# Whole-cell proteome of Staphylococcus aureus ST239 strain SA191REV in exponential culture (1 to 358 of 1074)

Cells of a clinical Staphylococcus aureus strain of sequence type 239, which resists Herelleviridae bacteriophages, were grown in LB broth to early exponential phase and lysed with lysostaphin and deoxycholate. In the study some cultures were infected for 30 minutes with the Herelleviridae phage vB_SauM-515A1 at a high multiplicity of infection and others were left uninfected. This sample is not assigned to either condition.

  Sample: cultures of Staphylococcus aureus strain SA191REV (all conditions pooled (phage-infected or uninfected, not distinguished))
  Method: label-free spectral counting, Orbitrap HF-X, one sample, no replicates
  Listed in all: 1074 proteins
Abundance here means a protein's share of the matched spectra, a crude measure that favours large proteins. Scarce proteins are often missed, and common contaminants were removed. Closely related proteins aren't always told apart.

| Gene name | Protein | Amount (ppm) |
| --- | --- | --- |
| tufA | Elongation factor Tu | 38000 |
| fusA | Elongation factor G | 27000 |
| gapA | Glyceraldehyde-3-phosphate dehydrogenase | 21000 |
| eno | Enolase | 19000 |
| tsf | Elongation factor Ts | 14000 |
| rplA | Large ribosomal subunit protein uL1 | 13000 |
| rplB | Large ribosomal subunit protein uL2 | 12000 |
| pdhB | Pyruvate dehydrogenase E1 component subunit beta | 9900 |
| pdhC | Dihydrolipoyllysine-residue acetyltransferase component of pyruvate dehydrogenase complex | 9500 |
| rpoC_1 | DNA-directed RNA polymerase subunit beta' | 8600 |
| rplD | Large ribosomal subunit protein uL4 | 7500 |
| rplP | Large ribosomal subunit protein uL16 | 7000 |
| asp23 | Alkaline shock protein 23 | 6800 |
| pflB | Formate acetyltransferase | 6800 |
| mqo2 | Probable malate:quinone oxidoreductase | 6700 |
| rpoB | DNA-directed RNA polymerase subunit beta | 6700 |
| rpsM | Small ribosomal subunit protein uS13 | 6600 |
| rplC | Large ribosomal subunit protein uL3 | 6500 |
| pyk | Pyruvate kinase | 6400 |
| dnaK | Chaperone protein DnaK | 6400 |
| pdhD | Dihydrolipoyl dehydrogenase | 6000 |
| rpsB | Small ribosomal subunit protein uS2 | 5500 |
| D7S40_00205 | Type II NADH:quinone oxidoreductase | 5400 |
| rplF | Large ribosomal subunit protein uL6 | 5400 |
| tig | Trigger factor | 5300 |
| pdhA | Pyruvate dehydrogenase E1 component subunit alpha | 5300 |
| rplJ | Large ribosomal subunit protein uL10 | 5200 |
| rpsD | Small ribosomal subunit protein uS4 | 5000 |
| rpsE | Small ribosomal subunit protein uS5 | 5000 |
| guaB | Inosine-5'-monophosphate dehydrogenase | 5000 |
| pgk | Phosphoglycerate kinase | 5000 |
| rplL | Large ribosomal subunit protein bL12 | 4900 |
| atpD | ATP synthase subunit beta | 4900 |
| rpsH | Small ribosomal subunit protein uS8 | 4700 |
| rplE | Large ribosomal subunit protein uL5 | 4500 |
| hu | DNA-binding protein | 4400 |
| ppaC | Probable manganese-dependent inorganic pyrophosphatase | 4400 |
| sufC | ABC superfamily ATP binding cassette transporter, ABC protein | 4100 |
| EIG94_05980 | Translation initiation factor IF-2 | 4100 |
| tkt | Transketolase | 4100 |
| ctc | Large ribosomal subunit protein bL25 | 4000 |
| pnp | Polyribonucleotide nucleotidyltransferase | 3900 |
| guaA | GMP synthase [glutamine-hydrolyzing] | 3900 |
| rpsF | Small ribosomal subunit protein bS6 | 3900 |
| cshA | DEAD-box ATP-dependent RNA helicase CshA | 3800 |
| tpx | Thiol peroxidase | 3700 |
| rpmE2 | Large ribosomal subunit protein bL31B | 3700 |
| pdxS | Pyridoxal 5'-phosphate synthase subunit PdxS | 3600 |
| typA | Large ribosomal subunit assembly factor BipA | 3600 |
| tpiA | Triosephosphate isomerase | 3600 |
| glpD | Glycerol-3-phosphate dehydrogenase | 3600 |
| rplO | Large ribosomal subunit protein uL15 | 3500 |
| acnA | Aconitate hydratase | 3400 |
| rplS | Large ribosomal subunit protein bL19 | 3400 |
| glnA | Glutamine synthetase | 3400 |
| prs_1 | Ribose-phosphate pyrophosphokinase | 3300 |
| cysK | Cysteine synthase | 3300 |
| ftsZ | Cell division protein FtsZ | 3300 |
| rpsC | Small ribosomal subunit protein uS3 | 3300 |
| fba_1 | Fructose-bisphosphate aldolase | 3300 |
| ptsG_3 | PTS glucose EIICBA component | 3300 |
| rplV | Large ribosomal subunit protein uL22 | 3100 |
| rplU | Large ribosomal subunit protein bL21 | 3100 |
| hpt_1 | Hypoxanthine phosphoribosyltransferase | 3100 |
| ileS | Isoleucine--tRNA ligase | 3100 |
| glyS | Glycine--tRNA ligase | 3000 |
| gndA | 6-phosphogluconate dehydrogenase, decarboxylating | 2800 |
| AS572_03980 | Fumarylacetoacetate hydrolase family protein | 2800 |
| murA | UDP-N-acetylglucosamine 1-carboxyvinyltransferase | 2800 |
| GAY51_06155 | Transaldolase | 2800 |
| valS | Valine--tRNA ligase | 2700 |
| alaS | Alanine--tRNA ligase | 2600 |
| ackA | Acetate kinase | 2600 |
| glmS | Glutamine--fructose-6-phosphate aminotransferase [isomerizing] | 2500 |
| hxlA | 3-hexulose-6-phosphate synthase | 2500 |
| atpA | ATP synthase subunit alpha | 2400 |
| deoD_2 | Purine nucleoside phosphorylase DeoD-type | 2400 |
| aspS | Aspartate--tRNA ligase | 2400 |
| proS | Proline--tRNA ligase | 2400 |
| aacA-aphD | Bifunctional AAC/APH | 2400 |
| rpsK | Small ribosomal subunit protein uS11 | 2200 |
| gatB_1 | Aspartyl/glutamyl-tRNA(Asn/Gln) amidotransferase subunit B | 2200 |
| rpoA | DNA-directed RNA polymerase subunit alpha | 2200 |
| rir1 | Ribonucleoside-diphosphate reductase | 2200 |
| nusA | Transcription termination/antitermination protein NusA | 2100 |
| ctrA | CTP synthase | 2100 |
| lysS | Lysine--tRNA ligase | 2100 |
| fabG | 3-oxoacyl-[acyl-carrier-protein] reductase | 2100 |
| gltX | Glutamate--tRNA ligase | 2100 |
| uspA_2 | Universal stress protein | 2100 |
| metS | Methionine--tRNA ligase | 2000 |
| BN1321_420049 | Hydroxymethylglutaryl-CoA synthase | 2000 |
| rplQ_2 | 50S ribosomal protein L17 | 2000 |
| secA1 | Protein translocase subunit SecA | 2000 |
| fhs | Formate--tetrahydrofolate ligase | 2000 |
| ftsH | ATP-dependent zinc metalloprotease FtsH | 2000 |
| eutD | Phosphate acetyltransferase | 1900 |
| clpC | ATP-dependent Clp protease ATP-binding subunit ClpC | 1900 |
| fda | Fructose-bisphosphate aldolase class 1 | 1900 |
| AS572_04045 | 3-oxoacyl-[acyl-carrier-protein] synthase 2 | 1900 |
| sodA_1 | Superoxide dismutase | 1900 |
| rpsG | Small ribosomal subunit protein uS7 | 1900 |
| G0Y31_10005 | RNA-binding transcriptional accessory protein | 1900 |
| ptsH | Phosphocarrier protein HPr | 1900 |
| gatA | Glutamyl-tRNA(Gln) amidotransferase subunit A | 1900 |
| sarA | Transcriptional regulator SarA | 1900 |
| rplM | Large ribosomal subunit protein uL13 | 1800 |
| argS | Arginine--tRNA ligase | 1800 |
| rnjA | Ribonuclease J | 1800 |
| asnS | Asparagine--tRNA ligase | 1800 |
| thrS | Threonine--tRNA ligase | 1800 |
| gudB | Glutamate dehydrogenase | 1800 |
| CNH36_09910 | DNA repair protein Rad50 | 1800 |
| upp | Uracil phosphoribosyltransferase | 1700 |
| NCTC8317_01642 | General stress protein-like protein | 1700 |
| pheT_1 | Phenylalanine--tRNA ligase beta subunit | 1700 |
| rho_1 | Transcription termination factor Rho | 1700 |
| ligA | DNA ligase | 1700 |
| rpsO | Small ribosomal subunit protein uS15 | 1700 |
| lctE | L-lactate dehydrogenase | 1700 |
| glyA | Serine hydroxymethyltransferase | 1700 |
| GO941_11320 | Iron-sulfur cluster carrier protein | 1700 |
| pfkA | ATP-dependent 6-phosphofructokinase | 1700 |
| pgm_1 | 2,3-bisphosphoglycerate-independent phosphoglycerate mutase | 1600 |
| ptsI | Phosphoenolpyruvate-protein phosphotransferase | 1600 |
| rpsL | Small ribosomal subunit protein uS12 | 1600 |
| rir2 | ribonucleoside-diphosphate reductase | 1600 |
| efp | Elongation factor P | 1600 |
| pgi | Glucose-6-phosphate isomerase | 1600 |
| ACR79_03355 | DAK2 domain-containing protein | 1600 |
| ACR79_09060 | Alkyl hydroperoxide reductase subunit F | 1600 |
| rpsS | Small ribosomal subunit protein uS19 | 1600 |
| AS572_02275 | L-threonine 3-dehydrogenase | 1600 |
| clpX | ATP-dependent Clp protease ATP-binding subunit ClpX | 1600 |
| hchA | Protein/nucleic acid deglycase HchA | 1500 |
| femB | Aminoacyltransferase FemB | 1500 |
| ezrA | Septation ring formation regulator EzrA | 1500 |
| CNH36_14295 | ATP-dependent Clp protease ATP-binding subunit ClpL | 1500 |
| GQX37_02270 | ATP-binding cassette domain-containing protein | 1500 |
| G0X15_02040 | phosphoglycerate mutase (2,3-diphosphoglycerate-dependent) | 1500 |
| adk | Adenylate kinase | 1400 |
| groEL | Chaperonin GroEL | 1400 |
| sufD | Fe-S cluster assembly protein SufD | 1400 |
| obgE | GTPase Obg | 1400 |
| sdhA | succinate dehydrogenase | 1400 |
| rpsQ | Small ribosomal subunit protein uS17 | 1400 |
| rplW | Large ribosomal subunit protein uL23 | 1400 |
| dra_1 | Deoxyribose-phosphate aldolase | 1400 |
| recA | Protein RecA | 1400 |
| rplK | Large ribosomal subunit protein uL11 | 1400 |
| pyrAB | Carbamoyl phosphate synthase large chain | 1400 |
| prfA | Peptide chain release factor 1 | 1400 |
| gyrA | DNA gyrase subunit A | 1400 |
| parE | DNA topoisomerase 4 subunit B | 1400 |
| sufB | ABC superfamily ATP binding cassette transporter, membrane protein | 1400 |
| D7S40_13385 | Pyrimidine-nucleoside phosphorylase | 1400 |
| EIG94_06355 | Pyruvate oxidase | 1400 |
| tyrS | Tyrosine--tRNA ligase | 1300 |
| sucC | Succinate--CoA ligase | 1300 |
| gyrB | DNA gyrase subunit B | 1300 |
| CV021_17205 | Adenylosuccinate lyase | 1300 |
| M1K003_0852 | formate dehydrogenase | 1300 |
| NCTC6133_02088 | Uncharacterized protein conserved in bacteria | 1300 |
| codY | Global transcriptional regulator CodY | 1300 |
| EIH03_08750 | DNA translocase FtsK | 1300 |
| murG | UDP-N-acetylglucosamine--N-acetylmuramyl-(pentapeptide) pyrophosphoryl-undecaprenol N-acetylglucosamine transferase | 1300 |
| ykaA | DUF47 domain-containing protein | 1300 |
| ftsA | Cell division protein FtsA | 1300 |
| SAMEA70146418_02214 | Aldehyde dehydrogenase | 1300 |
| zwf | Glucose-6-phosphate 1-dehydrogenase | 1300 |
| gcvPB | Probable glycine dehydrogenase (decarboxylating) subunit 2 | 1300 |
| lepA | Elongation factor 4 | 1300 |
| cspA | Cold shock protein CspA | 1300 |
| pyrH | Uridylate kinase | 1200 |
| mfd | Transcription-repair-coupling factor | 1200 |
| cysS | Cysteine--tRNA ligase | 1200 |
| ffh | Signal recognition particle protein | 1200 |
| leuS | Leucine--tRNA ligase | 1200 |
| rpmA | Large ribosomal subunit protein bL27 | 1200 |
| serS | Serine--tRNA ligase | 1200 |
| menB | 1,4-dihydroxy-2-naphthoyl-CoA synthase | 1200 |
| rnj | Ribonuclease J | 1200 |
| gcvPA | Probable glycine dehydrogenase (decarboxylating) subunit 1 | 1200 |
| ACR79_06125 | Glycosyl transferase family 2 | 1200 |
| GAY51_05500 | Glucosamine-6-phosphate isomerase | 1200 |
| ACR79_13090 | Putative pyridoxal phosphate-dependent acyltransferase | 1200 |
| D7S40_00690 | Glycosyltransferase | 1100 |
| murZ | UDP-N-acetylglucosamine 1-carboxyvinyltransferase | 1100 |
| smc_1 | Chromosome partition protein Smc | 1100 |
| accA | Acetyl-coenzyme A carboxylase carboxyl transferase subunit alpha | 1100 |
| ldhD | D-lactate dehydrogenase | 1100 |
| G0Z46_12745 | 6-phosphogluconate dehydrogenase, decarboxylating | 1100 |
| trxB | Thioredoxin reductase | 1100 |
| polA | DNA polymerase I | 1100 |
| glmM | Phosphoglucosamine mutase | 1100 |
| femA | Aminoacyltransferase FemA | 1100 |
| murC | UDP-N-acetylmuramate--L-alanine ligase | 1100 |
| nadE | NH(3)-dependent NAD(+) synthetase | 1100 |
| maeB | NADP-dependent malic enzyme | 1100 |
| clpB_1 | Chaperone protein ClpB | 1100 |
| E1948_02165 | Cysteine ABC transporter, substrate-binding protein | 1100 |
| cdr_1 | Coenzyme A disulfide reductase | 1100 |
| trmF | tRNA uridine 5-carboxymethylaminomethyl modification enzyme MnmG | 1100 |
| dnaN | Beta sliding clamp | 1100 |
| pcrA | ATP-dependent DNA helicase | 1100 |
| CNH36_01565 | DUF4393 domain-containing protein | 1100 |
| engA | GTPase Der | 1100 |
| gcvH_1 | Glycine cleavage system H protein | 1100 |
| pbp2 | Penicillin binding protein 2 | 1100 |
| G0Y27_10785 | Pyruvate carboxylase | 1100 |
| NCTC7878_03650 | Xaa-His dipeptidase | 1100 |
| ddl | D-alanine--D-alanine ligase | 1100 |
| rplT | Large ribosomal subunit protein bL20 | 1000 |
| ispD2 | Ribitol-5-phosphate cytidylyltransferase | 1000 |
| drm | Phosphopentomutase | 1000 |
| pdxT | Pyridoxal 5'-phosphate synthase subunit PdxT | 1000 |
| parC | DNA topoisomerase 4 subunit A | 1000 |
| polC_2 | DNA polymerase III PolC-type | 1000 |
| atl_1 | Bifunctional autolysin | 1000 |
| CV021_17735 | Ferrichrome ABC transporter substrate-binding protein | 1000 |
| GAY51_07800 | Catalase | 1000 |
| odhA | 2-oxoglutarate dehydrogenase E1 component | 1000 |
| rplN | Large ribosomal subunit protein uL14 | 1000 |
| G0Y31_05435 | CDP-glycerol glycerophosphotransferase family protein | 1000 |
| rpoD | RNA polymerase sigma factor SigA | 1000 |
| dltC | D-alanyl carrier protein | 1000 |
| uvrA | UvrABC system protein A | 960 |
| degP | Serine protease HtrA-like | 960 |
| qoxB | Quinol oxidase subunit 1 | 960 |
| metK | S-adenosylmethionine synthase | 960 |
| yhfQ_1 | ABC transporter substrate-binding protein | 960 |
| mtaB | Threonylcarbamoyladenosine tRNA methylthiotransferase MtaB | 960 |
| ccpA | Catabolite control protein A | 960 |
| glpK | Glycerol kinase | 960 |
| rplI | Large ribosomal subunit protein bL9 | 920 |
| NCTC5664_01591 | Glyoxylate reductase / Glyoxylate reductase / Hydroxypyruvate reductase | 920 |
| folE | GTP cyclohydrolase FolE2 | 920 |
| dnaJ | Chaperone protein DnaJ | 920 |
| rnr | Ribonuclease R | 920 |
| yqhT | M24 family metallopeptidase | 920 |
| frr | Ribosome-recycling factor | 920 |
| rpfA | Small ribosomal subunit protein bS1 | 920 |
| ACR79_07125 | N-acetylglucosamine-1-phosphate uridyltransferase eukaryotic | 870 |
| hemL1 | Glutamate-1-semialdehyde 2,1-aminomutase 1 | 870 |
| gid | Methylenetetrahydrofolate--tRNA-(uracil-5-)-methyltransferase TrmFO | 870 |
| rqcH | Rqc2 homolog RqcH | 870 |
| folD | Bifunctional protein FolD | 870 |
| EQ90_04695 | Enoyl-[acyl-carrier-protein] reductase | 870 |
| ahpC | Alkyl hydroperoxide reductase C | 870 |
| dltA | D-alanine--D-alanyl carrier protein ligase | 870 |
| chdC | Coproheme decarboxylase | 870 |
| hprK | HPr kinase/phosphorylase | 870 |
| qoxA | Probable quinol oxidase subunit 2 | 870 |
| trpS | Tryptophan--tRNA ligase | 870 |
| rpmD | Large ribosomal subunit protein uL30 | 870 |
| SAMEA4552975_01503 | Uncharacterized protein | 870 |
| mecA | Penicillin-binding protein 2 | 870 |
| purH | Bifunctional purine biosynthesis protein PurH | 870 |
| fabH_1 | Beta-ketoacyl-[acyl-carrier-protein] synthase III | 830 |
| CNH36_14770 | Clumping factor B | 830 |
| citC | Isocitrate dehydrogenase | 830 |
| mntC | MntC | 830 |
| rbfA_1 | Ribosome-binding factor A | 830 |
| TMSFP482_08250 | Protein DltD | 830 |
| CV021_07940 | Aspartate aminotransferase | 830 |
| nfo | Probable endonuclease 4 | 830 |
| ilvE | Branched-chain-amino-acid aminotransferase | 830 |
| fmt | Methionyl-tRNA formyltransferase | 830 |
| sucD | Succinate--CoA ligase | 830 |
| rny | Ribonuclease Y | 830 |
| srrA | Transcriptional regulatory protein SrrA | 830 |
| ACR79_06575 | Putative aldehyde dehydrogenase AldA | 830 |
| mapB | Methionine aminopeptidase | 780 |
| ssbA | Single-stranded DNA-binding protein | 780 |
| cshB | DEAD-box ATP-dependent RNA helicase CshB | 780 |
| pheS | Phenylalanine--tRNA ligase alpha subunit | 780 |
| prfC | Peptide chain release factor 3 | 780 |
| mtlD_1 | Mannitol-1-phosphate 5-dehydrogenase | 780 |
| ylqF | Ribosome biogenesis GTPase A | 780 |
| G0004_08445 | NAD(P)/FAD-dependent oxidoreductase | 780 |
| lplJ_3 | lipoate--protein ligase | 780 |
| CNH36_09665 | site-specific DNA-methyltransferase (adenine-specific) | 730 |
| GAY54_02910 | Probable cytosol aminopeptidase | 730 |
| fumC | Fumarate hydratase class II | 730 |
| menD | 2-succinyl-5-enolpyruvyl-6-hydroxy-3-cyclohexene-1-carboxylate synthase | 730 |
| manA | Mannose-6-phosphate isomerase | 730 |
| TMSFP482_14500 | Biotin carboxylase | 730 |
| CNH36_10600 | Aminopeptidase | 730 |
| secF | Multifunctional fusion protein | 730 |
| dus | tRNA-dihydrouridine synthase | 730 |
| bclA | Putative long chain fatty acid-CoA ligase VraA | 730 |
| hemC | Porphobilinogen deaminase | 730 |
| murE2 | Lipid II isoglutaminyl synthase (glutamine-hydrolyzing) subunit MurT | 730 |
| rplQ_1 | 50S ribosomal protein L17 | 730 |
| Q00626 | Beta-lactamase | 730 |
| yhaM | 3'-5' exoribonuclease YhaM | 730 |
| aroX | 3-deoxy-7-phosphoheptulonate synthase | 730 |
| NCTC5664_03870 | Exported protein | 730 |
| citZ | Citrate synthase | 690 |
| rpoZ | DNA-directed RNA polymerase subunit omega | 690 |
| purA | Adenylosuccinate synthetase | 690 |
| trxA | Thioredoxin | 690 |
| sarS | HTH-type transcriptional regulator SarS | 690 |
| spoVG | Putative septation protein SpoVG | 690 |
| panB | 3-methyl-2-oxobutanoate hydroxymethyltransferase | 690 |
| spsB | Signal peptidase IB | 690 |
| ACR79_06230 | nitric oxide dioxygenase | 690 |
| ybhF_2 | ABC transporter ATP-binding protein | 690 |
| BN1321_290021 | RNA pseudouridylate synthase | 690 |
| walR | Transcriptional regulatory protein WalR | 690 |
| ACR79_03500 | Pseudouridine synthase | 690 |
| ychF | Ribosome-binding ATPase YchF | 690 |
| ubiF | Demethylmenaquinone methyltransferase | 690 |
| GAY51_04075 | ABC transporter substrate-binding protein | 690 |
| cmk_1 | Cytidylate kinase | 690 |
| pyrC | Dihydroorotase | 690 |
| gsaB | Glutamate-1-semialdehyde 2,1-aminomutase | 690 |
| hisS | Histidine--tRNA ligase | 690 |
| dinG | 3'-5' exonuclease DinG | 690 |
| topA | DNA topoisomerase 1 | 690 |
| mutS | DNA mismatch repair protein MutS | 690 |
| G0Z31_04700 | Amino acid ABC transporter ATP-binding protein | 690 |
| alsS | Acetolactate synthase | 640 |
| ACR79_01845 | Adenine methyltransferase | 640 |
| rpsP | Small ribosomal subunit protein bS16 | 640 |
| rpsI | Small ribosomal subunit protein uS9 | 640 |
| CNH36_09280 | Maebl | 640 |
| treC | Alpha,alpha-phosphotrehalase | 640 |
| mnmA | tRNA-specific 2-thiouridylase MnmA | 640 |
| ald1 | Alanine dehydrogenase | 640 |
| thiI | Probable tRNA sulfurtransferase | 640 |
| yrrN | Putative hydrolase | 640 |
| yhaO | DNA repair exonuclease | 640 |
| ACR79_01820 | Aminopeptidase P family protein | 640 |
| AS572_07905 | 6-phosphogluconolactonase | 640 |
| fmhB | Lipid II:glycine glycyltransferase | 640 |
| accD | Acetyl-coenzyme A carboxylase carboxyl transferase subunit beta | 640 |
| lipA | Lipoyl synthase | 640 |
| dnaA | Chromosomal replication initiator protein DnaA | 640 |
| narG | nitrate reductase (quinone) | 640 |
| ACR79_10920 | EVE domain protein | 640 |
| GAY51_12630 | TatD family hydrolase | 640 |
| pepF | Oligopeptidase F | 640 |
| mutSB | Endonuclease MutS2 | 640 |
| mraW | Ribosomal RNA small subunit methyltransferase H | 600 |
| GO793_06680 | Helix-turn-helix domain-containing protein | 600 |
| rpoE | Probable DNA-directed RNA polymerase subunit delta | 600 |
| tdk | Thymidine kinase | 600 |
| bkdAB | Pyruvate dehydrogenase E1 component subunit beta | 600 |
| azo1 | FMN-dependent NADPH-azoreductase | 600 |
| GQX37_13470 | Probable cysteine desulfurase | 600 |
| mgrA | HTH-type transcriptional regulator MgrA | 600 |
| rutB | Nicotinamidase | 600 |
| ACR79_14045 | Transcriptional regulator | 600 |
| LB359_11635 | Molybdopterin molybdenumtransferase | 600 |
| ftsK | DNA translocase FtsK | 600 |
| rot | HTH-type transcriptional regulator rot | 600 |
| LB359_01430 | GNAT family N-acetyltransferase | 600 |

Translation elongation factors Tu, G and Ts, glycolytic enzymes such as glyceraldehyde-3-phosphate dehydrogenase and enolase, and ribosomal proteins dominate the list, as expected for a growing bacterium. All four components of the pyruvate dehydrogenase complex rank highly, alongside the general stress protein Asp23, which is characteristically abundant in S. aureus. Values are each protein's share of the sample's spectra, not absolute amounts.